Fat body Golgi Mgat2-TurboID labeling versus a no-ligase lacZ control in hemolymph of uninjured Drosophila melanogaster larvae

TurboID fused to the Golgi N-glycosylation enzyme Mgat2 was expressed in the larval fat body, so that secreted proteins passing through its Golgi become biotinylated when larvae are fed biotin. Biotinylated proteins were captured from cell-free hemolymph on NeutrAvidin beads. These larvae carried no wing disc ablation and were sampled at the time matching the start of repair in injured larvae. Control larvae express lacZ and no ligase.

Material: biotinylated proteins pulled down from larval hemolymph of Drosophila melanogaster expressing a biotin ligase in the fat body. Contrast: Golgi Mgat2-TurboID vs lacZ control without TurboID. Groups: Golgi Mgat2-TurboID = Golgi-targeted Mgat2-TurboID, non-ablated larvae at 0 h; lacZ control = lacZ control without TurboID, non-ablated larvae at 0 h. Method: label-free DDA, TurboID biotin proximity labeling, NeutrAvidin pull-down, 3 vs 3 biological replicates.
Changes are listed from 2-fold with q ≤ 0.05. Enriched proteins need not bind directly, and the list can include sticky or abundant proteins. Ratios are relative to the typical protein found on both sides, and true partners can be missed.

Of 136 proteins tested, 54 were enriched.

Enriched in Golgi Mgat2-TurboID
* Lsp2 – Larval serum protein 2, isoform B [X2JCV2]: 550-fold
* Lsp1beta – Larval serum protein 1 beta, isoform B [X2J8F5]: 400-fold
* ERp60 – Protein disulfide-isomerase [Q3YMU0]: 380-fold
* Lsp1alpha – Larval serum protein 1 alpha chain [P11995]: 350-fold
* CG9691 – CG9691, isoform A [Q9W306]: 260-fold
* LanA – Laminin subunit alpha [Q00174]: 220-fold
* teq – Tequila, isoform G [Q9VSU2]: 220-fold
* CG2444 – CG2444, isoform A [Q9VYV6]: 210-fold
* CG5390-RA – CG5390, isoform A [Q9VL01]: 190-fold
* Idgf4 – Chitinase-like protein Idgf4 [Q9W303]: 180-fold
* CG4670 – Sulfhydryl oxidase [Q7JQR3]: 160-fold
* Tep2 – CD109 antigen [Q9NFV7]: 150-fold
* Lsp1gamma – Larval serum protein 1 gamma chain [P11997]: 130-fold
* cv-d – Crossveinless d [Q9VF24]: 120-fold
* vir-1 – FI07211p [Q0E8R1]: 110-fold
* Irc – GH11385p [Q9VEP8]: 82-fold
* Adgf-D – Adenosine deaminase-related growth factor D [Q9VFS1]: 70-fold
* CG9281 – CG9281, isoform B [Q9VXR5]: 65-fold
* Obp99b – GEO09079p1 [D1FYT3]: 58-fold
* Cpr49Ac – Cuticular protein 49Ac, isoform C [Q7JR69]: 53-fold
* fon – Fondue, isoform B [Q9VIX7]: 45-fold
* Nplp2 – Neuropeptide-like 2, isoform C [A0A0S0WH10]: 40-fold
* CG5080 – CG5080, isoform A [Q7K3E2]: 37-fold
* Arlr – Endoribonuclease Arlr [Q9VZ49]: 25-fold
* apolpp – Apolipophorins [Q9V496]: 24-fold
* CG9331 – CG9331, isoform C [Q8SZU0]: 24-fold
* GNBP3 – Gram-negative bacteria-binding protein 3 [Q9NHA8]: 23-fold
* Spn42Da – Serpin 4 [Q7K8Y5]: 21-fold
* Obp99c – GEO07291p1 [Q9VAI9]: 17-fold
* Tep4 – Thioester-containing protein 4, isoform C [M9PDR0]: 16-fold
* CG4408 – CG4408, isoform A [Q9VCM8]: 14-fold
* Idgf6 – Imaginal disk growth factor 6 [Q23997]: 13-fold
* CCT2 – T-complex protein 1 subunit beta [Q9W392]: 13-fold
* Dmel\CG3246 – FI04421p [Q9VQR0]: 12-fold
* Tig – Tiggrin, isoform B [X2JDD7]: 8-fold
* Hayan – Serine protease Hayan [A8JUP7]: 8-fold
* Hsc70-4 – Heat shock 70 kDa protein cognate 4 [P11147]: 7.5-fold
* Apoltp – Apolipoprotein lipid transfer particle [Q7KTG2]: 7.4-fold
* Fbp1 – Fat-body protein 1 [Q04691]: 6.6-fold
* Spn43Ab – FI01422p [A1Z6V5]: 6.5-fold
* Hml – Hemolectin, isoform B [M9PCE5]: 6.4-fold
* eIF3a – Eukaryotic translation initiation factor 3 subunit A [Q9VN25]: 4.6-fold
* CCT8 – T-complex protein 1 subunit theta [Q7K3J0]: 4.3-fold
* Gel – Gelsolin [Q07171]: 3.4-fold

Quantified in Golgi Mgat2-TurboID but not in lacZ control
* Pdi – Protein disulfide-isomerase [X2JGP4]: 3/3 replicates
* Fer2LCH – Ferritin [A0A0B4KHF0]: 3/3 replicates
* CG1672 – Phospholipase A2 [Q7JX94]: 3/3 replicates
* Fer1HCH – Ferritin heavy chain [Q7KRU8]: 3/3 replicates
* Dmel\CG16713 – RH15675p [Q9VQT7]: 3/3 replicates
* Nepl6 – LP16634p [Q9VME2]: 3/3 replicates
* BG:DS00941.11 – GH07914p [Q961T9]: 3/3 replicates
* Npc2g – Niemann-Pick type C-2g, isoform A [Q9VA42]: 3/3 replicates
* CG43742 – Peptidase S1 domain-containing protein [A0A0B4KFF2]: 3/3 replicates
* vkg – Viking, isoform A [Q9VMV5]: 3/3 replicates

The storage hexamerins Lsp2, Lsp1 beta and Lsp1 alpha and the ER oxidoreductase ERp60 top the list, with Lsp1 gamma also strongly gained, and Pdi and both ferritin subunits detected only with the Golgi ligase. Basement membrane proteins such as laminin A and Viking (collagen IV), along with immune recognition proteins such as GNBP3 and Tep2, are also gained.